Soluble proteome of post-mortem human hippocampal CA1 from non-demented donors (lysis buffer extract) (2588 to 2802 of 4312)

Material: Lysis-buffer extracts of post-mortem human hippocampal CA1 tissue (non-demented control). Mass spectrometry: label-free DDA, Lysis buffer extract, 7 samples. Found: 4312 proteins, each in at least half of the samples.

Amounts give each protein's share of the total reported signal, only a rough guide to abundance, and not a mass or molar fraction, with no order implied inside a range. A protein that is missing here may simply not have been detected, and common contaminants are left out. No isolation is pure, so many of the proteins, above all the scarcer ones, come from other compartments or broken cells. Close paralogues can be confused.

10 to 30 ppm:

| Gene | Description | Usual location |
| --- | --- | --- |
| ACADSB | Short/branched chain specific acyl-CoA dehydrogenase, mitochondrial | mitochondrion |
| ACSS1 | Acetyl-coenzyme A synthetase 2-like, mitochondrial | mitochondrion |
| ADAM10 | Disintegrin and metalloproteinase domain-containing protein 10 | cell membrane and Golgi |
| ADAM22 | Disintegrin and metalloproteinase domain-containing protein 22 | cell membrane and cell projection |
| ADPRS | ADP-ribosylhydrolase ARH3 | nucleus and cytoplasm |
| AKR1C3 | Aldo-keto reductase family 1 member C3 | cytoplasm |
| ANP32E | Acidic leucine-rich nuclear phosphoprotein 32 family member E | cytoplasm and nucleus |
| AP2S1 | AP-2 complex subunit sigma | cell membrane and membrane |
| AQP5 | Aquaporin-5 | apical cell membrane and cell membrane |
| ARMT1 | Damage-control phosphatase ARMT1 |  |
| ATAD1 | Outer mitochondrial transmembrane helix translocase | mitochondrion and peroxisome |
| AUH | Methylglutaconyl-CoA hydratase, mitochondrial | mitochondrion |
| BCAR1 | Breast cancer anti-estrogen resistance protein 1 | cell junction and focal adhesion |
| BCS1L | Mitochondrial chaperone BCS1 | mitochondrion |
| BRCA1 | Breast cancer type 1 susceptibility protein | nucleus and chromosome |
| CAMK2B | Calcium/calmodulin-dependent protein kinase type II subunit beta | cytoplasm and cytoskeleton |
| CBX5 | Chromobox protein homolog 5 | nucleus and chromosome |
| CCDC12 | Coiled-coil domain-containing protein 12 |  |
| CCDC91 | Coiled-coil domain-containing protein 91 | membrane and Golgi |
| CD2AP | CD2-associated protein | cytoplasm and cytoskeleton |
| CD38 | ADP-ribosyl cyclase/cyclic ADP-ribose hydrolase 1 | cell surface and membrane |
| CGNL1 | Cingulin-like protein 1 | cell junction and tight junction |
| CNPY4 | Protein canopy homolog 4 | secreted |
| COL6A3 | Collagen alpha-3(VI) chain | secreted and extracellular space |
| COPS3 | COP9 signalosome complex subunit 3 | cytoplasm and nucleus |
| COPS5 | COP9 signalosome complex subunit 5 | cytoplasm and cytosol |
| CPM | Carboxypeptidase M | cell membrane |
| CPSF6 | Cleavage and polyadenylation specificity factor subunit 6 | nucleus and nucleoplasm |
| CROT | Peroxisomal carnitine O-octanoyltransferase | peroxisome |
| CRPPA | D-ribitol-5-phosphate cytidylyltransferase | cytoplasm and cytosol |
| CTBS | Di-N-acetylchitobiase | lysosome |
| CTNNBIP1 | Beta-catenin-interacting protein 1 | cytoplasm and nucleus |
| CTSZ | Cathepsin Z | lysosome |
| DCTN6 | Dynactin subunit 6 | cytoplasm and cytoskeleton |
| DLGAP3 | Disks large-associated protein 3 | cell membrane and postsynaptic density |
| DNAJA2 | DnaJ homolog subfamily A member 2 | membrane |
| DPP8 | Dipeptidyl peptidase 8 | cytoplasm |
| DTD2 | D-aminoacyl-tRNA deacylase 2 | cytoplasm |
| EDNRB | Endothelin receptor type B | cell membrane |
| EEF1A2 | Elongation factor 1-alpha 2 | endoplasmic reticulum |
| EHBP1 | EH domain-binding protein 1 | cytoplasm and membrane |
| EIF2A | Eukaryotic translation initiation factor 2A |  |
| EIF2S1 | Eukaryotic translation initiation factor 2 subunit 1 | cytoplasm and stress granule |
| EIPR1 | EARP and GARP complex-interacting protein 1 | Golgi |
| ELMOD2 | ELMO domain-containing protein 2 |  |
| FAM219A | Protein FAM219A |  |
| FBN2 | Fibrillin-2 | secreted and extracellular space |
| FHL2 | Four and a half LIM domains protein 2 | cytoplasm and nucleus |
| FSCN2 | Fascin-2 | cytoplasm and cytoskeleton |
| FXYD7 | FXYD domain-containing ion transport regulator 7 | cell membrane |
| GAD2 | Glutamate decarboxylase 2 | cytoplasm and cytosol |
| GET3 | ATPase GET3 | cytoplasm and endoplasmic reticulum |
| GNGT2 | Guanine nucleotide-binding protein G(I)/G(S)/G(O) subunit gamma-T2 | cell membrane |
| GPT | Alanine aminotransferase 1 | cytoplasm |
| GRIA2 | Glutamate receptor 2 | cell membrane and postsynaptic cell membrane |
| GSTZ1 | Maleylacetoacetate isomerase | cytoplasm |
| GUCY2D | Retinal guanylyl cyclase 1 | photoreceptor outer segment membrane and endoplasmic reticulum |
| HDAC1 | Histone deacetylase 1 | nucleus |
| HIP1 | Huntingtin-interacting protein 1 | cytoplasm and nucleus |
| HMGN4 | High mobility group nucleosome-binding domain-containing protein 4 | nucleus |
| HOOK3 | Protein Hook homolog 3 | cytoplasm and cytoskeleton |
| HRAS | GTPase HRas | cell membrane and Golgi |
| HSD17B2 | 17-beta-hydroxysteroid dehydrogenase type 2 | endoplasmic reticulum |
| IMPDH1 | Inosine-5'-monophosphate dehydrogenase 1 | cytoplasm and nucleus |
| ITGB5 | Integrin beta-5 | cell membrane |
| KATNB1 | Katanin p80 WD40 repeat-containing subunit B1 | cytoplasm and cytoskeleton |
| KCTD12 | BTB/POZ domain-containing protein KCTD12 | presynaptic cell membrane and postsynaptic cell membrane |
| KIF1A | Kinesin-like protein KIF1A | cytoplasm and cytoskeleton |
| LDHD | Probable D-lactate dehydrogenase, mitochondrial | mitochondrion |
| LNPEP | Leucyl-cystinyl aminopeptidase | cell membrane and secreted |
| LRRC47 | Leucine-rich repeat-containing protein 47 |  |
| LSP1 | Lymphocyte-specific protein 1 | cell membrane |
| LTBP2 | Latent-transforming growth factor beta-binding protein 2 | secreted and extracellular space |
| LYPLA2 | Acyl-protein thioesterase 2 | cytoplasm |
| MACROD2 | ADP-ribose glycohydrolase MACROD2 | nucleus |
| MEGF10 | Multiple epidermal growth factor-like domains protein 10 | cell membrane and cell projection |
| METAP2 | Methionine aminopeptidase 2 | cytoplasm |
| MFAP2 | Microfibrillar-associated protein 2 | secreted and extracellular space |
| MFRP | Membrane frizzled-related protein | apical cell membrane |
| Mgu | Uroporphyrinogen-III synthase | cytoplasm and cytosol |
| MRPL19 | Large ribosomal subunit protein bL19m | mitochondrion |
| MRPL45 | Large ribosomal subunit protein mL45 | mitochondrion |
| MYL12B | Myosin regulatory light chain 12B |  |
| NCDN | Neurochondrin | cytoplasm and cytosol |
| NDRG3 | Protein NDRG3 |  |
| NDUFB6 | NADH dehydrogenase [ubiquinone] 1 beta subcomplex subunit 6 | mitochondrion |
| NECAB1 | N-terminal EF-hand calcium-binding protein 1 | cytoplasm |
| NHSL1 | NHS-like protein 1 |  |
| NHSL2 | NHS-like protein 2 |  |
| NIPAL3 | NIPA-like protein 3 | membrane |
| NRDC | Nardilysin | mitochondrion and cell projection |
| NSDHL | Sterol-4-alpha-carboxylate 3-dehydrogenase, decarboxylating | endoplasmic reticulum and lipid droplet |
| NUDT21 | Cleavage and polyadenylation specificity factor subunit 5 | nucleus and cytoplasm |
| OPLAH | 5-oxoprolinase | cytoplasm and cytosol |
| OTUD7B | OTU domain-containing protein 7B | cytoplasm and nucleus |
| PCYT1B | Choline-phosphate cytidylyltransferase B | cytoplasm and endoplasmic reticulum |
| PDPR | Pyruvate dehydrogenase phosphatase regulatory subunit, mitochondrial | mitochondrion |
| PECAM1 | Platelet endothelial cell adhesion molecule | cell membrane and membrane raft |
| PGM3 | Phosphoacetylglucosamine mutase |  |
| PHAX | Phosphorylated adapter RNA export protein | nucleus and nucleoplasm |
| PIK3IP1 | Phosphoinositide-3-kinase-interacting protein 1 | cell membrane |
| PLEKHA7 | Pleckstrin homology domain-containing family A member 7 | cell junction and adherens junction |
| PLXNB2 | Plexin-B2 | cell membrane |
| PML | Protein PML | nucleus and nucleoplasm |
| PPFIA2 | Liprin-alpha-2 | cytoplasm and cell surface |
| PPIL3 | Peptidyl-prolyl cis-trans isomerase-like 3 |  |
| PPP6C | Serine/threonine-protein phosphatase 6 catalytic subunit | mitochondrion and cytoplasm |
| PTRHD1 | Putative peptidyl-tRNA hydrolase PTRHD1 |  |
| QARS1 | Glutamine--tRNA ligase | cytoplasm and cytosol |
| RAB8B | Ras-related protein Rab-8B | cell membrane and cytoplasmic vesicle |
| RABAC1 | Prenylated Rab acceptor protein 1 | cell membrane and cytoplasm |
| RALB | Ras-related protein Ral-B | cell membrane and midbody |
| RAPGEF1 | Rap guanine nucleotide exchange factor 1 | early endosome |
| RBM12 | RNA-binding protein 12 | nucleus |
| RBMXL1 | RNA binding motif protein, X-linked-like-1 | nucleus |
| RBP4 | Retinol-binding protein 4 | secreted |
| RBSN | Rabenosyn-5 | cell membrane and early endosome membrane |
| RENBP | N-acylglucosamine 2-epimerase |  |
| RPE | Ribulose-phosphate 3-epimerase |  |
| RPL35 | Large ribosomal subunit protein uL29 | cytoplasm |
| RPS2 | Small ribosomal subunit protein uS5 | cytoplasm and nucleus |
| SCRN3 | Secernin-3 |  |
| SLC25A13 | Electrogenic aspartate/glutamate antiporter SLC25A13, mitochondrial | mitochondrion |
| SMAP2 | Stromal membrane-associated protein 2 | cytoplasm |
| SMARCA5 | SWI/SNF-related matrix-associated actin-dependent regulator of chromatin subfamily A member 5 | nucleus and chromosome |
| SNTB1 | Beta-1-syntrophin | cell membrane and sarcolemma |
| SNX18 | Sorting nexin-18 | endomembrane system and endosome membrane |
| SORL1 | Sortilin-related receptor | Golgi and endosome membrane |
| SPOCK2 | Testican-2 | secreted and extracellular space |
| SRGAP2 | SLIT-ROBO Rho GTPase-activating protein 2 | cell membrane and cell projection |
| STT3A | Dolichyl-diphosphooligosaccharide--protein glycosyltransferase subunit STT3A | endoplasmic reticulum |
| STX4 | Syntaxin-4 | cell membrane and cell projection |
| SYNGR3 | Synaptogyrin-3 | cytoplasmic vesicle and secretory vesicle |
| SYVN1 | E3 ubiquitin-protein ligase synoviolin | endoplasmic reticulum |
| TCEAL1 | Transcription elongation factor A protein-like 1 | nucleus |
| TMED4 | Transmembrane emp24 domain-containing protein 4 | endoplasmic reticulum |
| TMED9 | Transmembrane emp24 domain-containing protein 9 | endoplasmic reticulum and Golgi |
| TMOD3 | Tropomodulin-3 | cytoplasm and cytoskeleton |
| TPRG1L | Tumor protein p63-regulated gene 1-like protein | cytoplasmic vesicle and secretory vesicle |
| TRNT1 | CCA tRNA nucleotidyltransferase 1, mitochondrial | mitochondrion and cytoplasm |
| TSPYL4 | Testis-specific Y-encoded-like protein 4 |  |
| UBE2M | NEDD8-conjugating enzyme Ubc12 |  |
| UBFD1 | Ubiquitin domain-containing protein UBFD1 |  |
| UBQLN4 | Ubiquilin-4 | nucleus and cytoplasm |
| UFC1 | Ubiquitin-fold modifier-conjugating enzyme 1 |  |
| UFL1 | E3 UFM1-protein ligase 1 | endoplasmic reticulum and cytoplasm |
| UPF1 | Regulator of nonsense transcripts 1 | cytoplasm and p-body |
| VPS28 | Vacuolar protein sorting-associated protein 28 homolog | cell membrane and late endosome membrane |
| WASH2P | WAS protein family homolog 2 | early endosome membrane and recycling endosome membrane |
| WDR12 | Ribosome biogenesis protein WDR12 | nucleus and nucleolus |
| ZDHHC5 | Palmitoyltransferase ZDHHC5 | cell membrane and synapse |
| ZFYVE19 | Abscission/NoCut checkpoint regulator | cytoplasm and cytoskeleton |
| ZSCAN18 | Zinc finger and SCAN domain-containing protein 18 | nucleus |

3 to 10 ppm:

| Gene | Protein | Usual location |
| --- | --- | --- |
| A0A1B0GUL7 | Protein kinase domain-containing protein |  |
| ACAA1 | 3-ketoacyl-CoA thiolase, peroxisomal | peroxisome |
| ACP2 | Lysosomal acid phosphatase | lysosome |
| ACTA2 | Actin, aortic smooth muscle | cytoplasm and cytoskeleton |
| ACTR1A | Alpha-centractin | cytoplasm and cytoskeleton |
| ADCYAP1R1 | Pituitary adenylate cyclase-activating polypeptide type I receptor | cell membrane |
| AIPL1 | Aryl-hydrocarbon-interacting protein-like 1 | cytoplasm and nucleus |
| ARCN1 | Coatomer subunit delta | cytoplasm and Golgi |
| ATP1B3 | Sodium/potassium-transporting ATPase subunit beta-3 | apical cell membrane and basolateral cell membrane |
| ATP6V0C | V-type proton ATPase 16 kDa proteolipid subunit c | cytoplasmic vesicle and clathrin-coated vesicle membrane |
| BMPR2 | Bone morphogenetic protein receptor type-2 | cell membrane |
| CACNA2D4 | Voltage-dependent calcium channel subunit alpha-2/delta-4 | membrane |
| CBR3 | Carbonyl reductase [NADPH] 3 | cytoplasm |
| CD14 | Monocyte differentiation antigen CD14 | cell membrane and secreted |
| CD163 | Scavenger receptor cysteine-rich type 1 protein M130 | secreted and cell membrane |
| CLNS1A | Methylosome subunit pICln | cytoplasm and cytosol |
| COPA | Coatomer subunit alpha | cytoplasm and Golgi |
| DCUN1D1 | DCN1-like protein 1 | nucleus and cytoplasm |
| EMILIN1 | EMILIN-1 | secreted and extracellular space |
| EML1 | Echinoderm microtubule-associated protein-like 1 | cytoplasm and perinuclear region |
| FAF1 | FAS-associated factor 1 | nucleus |
| GALM | Galactose mutarotase | cytoplasm |
| GCDH | Glutaryl-CoA dehydrogenase, mitochondrial | mitochondrion |
| GHITM | Growth hormone-inducible transmembrane protein | mitochondrion |
| GPC1 | Glypican-1 | cell membrane and endosome |
| HKDC1 | Hexokinase HKDC1 | cytoplasm and mitochondrion |
| HLA-C | HLA class I histocompatibility antigen, C alpha chain | cell membrane and endoplasmic reticulum |
| IGKV3D-11 | Immunoglobulin kappa variable 3D-11 | secreted and cell membrane |
| KIAA0513 | Uncharacterized protein KIAA0513 | cytoplasm |
| KPNA1 | Importin subunit alpha-5 | cytoplasm and nucleus |
| KRAS | GTPase KRas | cell membrane and endomembrane system |
| LAMTOR3 | Ragulator complex protein LAMTOR3 | late endosome membrane |
| LMOD1 | Leiomodin-1 | cytoplasm and myofibril |
| MARK1 | Serine/threonine-protein kinase MARK1 | cell membrane and cytoplasm |
| MFF | Mitochondrial fission factor | mitochondrion and peroxisome |
| MGST3 | Glutathione S-transferase 3, mitochondrial | mitochondrion |
| NDRG4 | Protein NDRG4 | cytoplasm and cytosol |
| NRN1 | Neuritin | cell membrane and synapse |
| PALMD | Palmdelphin | cytoplasm and cell projection |
| PCP2 | Purkinje cell protein 2 homolog |  |
| PDE6C | Cone cGMP-specific 3',5'-cyclic phosphodiesterase subunit alpha' | cell membrane |
| PLEKHB1 | Pleckstrin homology domain-containing family B member 1 | membrane and cytoplasm |
| PPME1 | Protein phosphatase methylesterase 1 |  |
| PPP2R5D | Serine/threonine-protein phosphatase 2A 56 kDa regulatory subunit delta isoform | cytoplasm and nucleus |
| PTBP2 | Polypyrimidine tract-binding protein 2 | nucleus |
| PYURF | Protein preY, mitochondrial | mitochondrion |
| RABGEF1 | Rab5 GDP/GTP exchange factor | cytoplasm and early endosome |
| RAP1GAP | Rap1 GTPase-activating protein 1 | Golgi |
| RGR | RPE-retinal G protein-coupled receptor | membrane |
| SCCPDH | Saccharopine dehydrogenase-like oxidoreductase |  |
| SLC25A25 | Mitochondrial adenyl nucleotide antiporter SLC25A25 | mitochondrion |
| SPON1 | Spondin-1 | secreted and extracellular space |
| STK24 | Serine/threonine-protein kinase 24 | cytoplasm and nucleus |
| TMED2 | Transmembrane emp24 domain-containing protein 2 | cytoplasmic vesicle membrane and cytoplasmic vesicle |
| TMEM237 | Transmembrane protein 237 | membrane and cell projection |
| TMOD1 | Tropomodulin-1 | cytoplasm and cytoskeleton |
| TOP2B | DNA topoisomerase 2-beta | nucleus and nucleolus |
| TP53I3 | Quinone oxidoreductase PIG3 |  |
| TRAPPC12 | Trafficking protein particle complex subunit 12 | endoplasmic reticulum and nucleus |
| VCAM1 | Vascular cell adhesion protein 1 | cell membrane and secreted |
| WASHC3 | WASH complex subunit 3 | early endosome |
| WIPF1 | WAS/WASL-interacting protein family member 1 | cytoplasmic vesicle and cytoplasm |